**PE O-16:0_16:0**

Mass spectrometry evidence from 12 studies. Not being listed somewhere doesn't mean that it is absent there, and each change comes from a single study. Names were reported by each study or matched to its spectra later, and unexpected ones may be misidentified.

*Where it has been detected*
- MIA PaCa-2 cells (Homo sapiens) [3 studies]
- Abram cells (Canis lupus familiaris) [1 study]
- Bliley cells (Canis lupus familiaris) [1 study]
- C2 cells (Canis lupus familiaris) [1 study]
- CML10C2 cells (Canis lupus familiaris) [1 study]
- CMT27 cells (Canis lupus familiaris) [1 study]
- DH82 cells (Canis lupus familiaris) [1 study]
- Den-HSA cells (Canis lupus familiaris) [1 study]
- Gracie cells (Canis lupus familiaris) [1 study]
- Jones cells (Canis lupus familiaris) [1 study]
- OSA8 cells (Canis lupus familiaris) [1 study]
- PARKS cells (Canis lupus familiaris) [1 study]
- Tyler1 cells (Canis lupus familiaris) [1 study]
- Tyler2 cells (Canis lupus familiaris) [1 study]
- whole body (Haemonchus contortus) [1 study]
- MCF-7 cells (Homo sapiens) [1 study]
- T-47D cells (Homo sapiens) [1 study]
- A549 cells (Homo sapiens) [1 study]
- RCC4 cells (Homo sapiens) [1 study]
- testis (Mus musculus) [1 study]
- bone marrow-derived macrophages (Mus musculus) [1 study]
- spleen (Myotis lucifugus) [1 study]
- spleen (Myotis lucifugus with Pseudogymnoascus destructans) [1 study]
- white adipose tissue (Myotis lucifugus) [1 study]

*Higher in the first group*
- TLR2 ligand (48 h) vs untreated, in bone marrow-derived macrophages from male C57BL/6J mice: 2.8× (n=4)
- TLR7 ligand (48 h) vs untreated, in bone marrow-derived macrophages from male C57BL/6J mice: 7× (n=4)
- TLR9 ligand (48 h) vs untreated, in bone marrow-derived macrophages from male C57BL/6J mice: 8.4× (n=4)
- TLR2 ligand (24 h) vs untreated, in bone marrow-derived macrophages differentiated in culture from C57BL/6J mice: 2× (n=4)
- TLR7 ligand (24 h) vs untreated, in bone marrow-derived macrophages differentiated in culture from C57BL/6J mice: 2.9× (n=4)
- TLR9 ligand (24 h) vs untreated, in bone marrow-derived macrophages differentiated in culture from C57BL/6J mice: 2.5× (n=4)
- TLR2 ligand (48 h) vs untreated, in bone marrow-derived macrophages differentiated in culture from C57BL/6J mice: 5× (n=4); this study has 3 more such comparisons
- TLR2 ligand (48 h) vs untreated, wild type, in bone marrow-derived macrophages from C57BL/6J mice: 3.5× (n=4)
- TLR4 ligand (48 h) vs untreated, wild type, in bone marrow-derived macrophages from C57BL/6J mice: 1.9× (n=4)
- TLR2 ligand (48 h) vs untreated, TRIF knockout, in bone marrow-derived macrophages from C57BL/6J mice: 3.3× (n=4)
- TLR3 ligand (48 h) vs untreated, TRIF knockout, in bone marrow-derived macrophages from C57BL/6J mice: 3.3× (n=4)
- TLR4 ligand (48 h) vs untreated, TRIF knockout, in bone marrow-derived macrophages from C57BL/6J mice: 1.9× (n=3)
- TLR2 ligand (48 h) vs untreated, in bone marrow-derived macrophages from C57BL/6J mice: 3.6× (n=4)
- TLR4 ligand (48 h) vs untreated, in bone marrow-derived macrophages from C57BL/6J mice: 2.8× (n=4)
- TLR7 ligand (48 h) vs untreated, in bone marrow-derived macrophages from C57BL/6J mice: 7× (n=4)
- TLR9 ligand (48 h) vs untreated, in bone marrow-derived macrophages from C57BL/6J mice: 5.3× (n=4)
- TLR4 ligand (48 h) vs untreated, in MyD88 knockout, in bone marrow-derived macrophages from C57BL/6J mice: 3.6× (n=4)
- TLR4 ligand vs untreated, in bone marrow-derived macrophages from C57BL/6J mice, wild-type: 4.1× (n=4)
- interferon-gamma vs untreated, in IFNAR knockout cells, in bone marrow-derived macrophages from C57BL/6J mice, IFNAR knockout: 1.6× (n=4)
- TLR4 ligand vs untreated, in IFNAR knockout cells, in bone marrow-derived macrophages from C57BL/6J mice, IFNAR knockout: 2.2× (n=4)
- palbociclib (200 nM, 7 days) vs DMSO, in human T-47D breast cancer cells: 1.7× (n=4)

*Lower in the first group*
- TLR3 ligand (48 h) vs untreated, in bone marrow-derived macrophages from male C57BL/6J mice: 2× (n=4)
- TLR4 ligand (48 h) vs untreated, in bone marrow-derived macrophages from male C57BL/6J mice: 1.5× (n=4)
- TLR3 ligand (48 h) vs no ligand, both preloaded with acetylated LDL, in bone marrow-derived macrophages from male C57BL/6J mice: 2.1× (n=4)
- TLR3 ligand (24 h) vs untreated, in bone marrow-derived macrophages differentiated in culture from C57BL/6J mice: 2.6× (n=4)
- TLR4 ligand (24 h) vs untreated, in bone marrow-derived macrophages differentiated in culture from C57BL/6J mice: 1.5× (n=4)
- TLR3 ligand (48 h) vs untreated, in bone marrow-derived macrophages differentiated in culture from C57BL/6J mice: 1.8× (n=4)
- TLR3 ligand (48 h) vs untreated, wild type, in bone marrow-derived macrophages from C57BL/6J mice: 1.7× (n=3)
- TLR3 ligand (48 h) vs untreated, in bone marrow-derived macrophages from C57BL/6J mice: 2.1× (n=4)
- TLR3 ligand vs untreated, in bone marrow-derived macrophages from C57BL/6J mice, wild-type: 2.8× (n=4)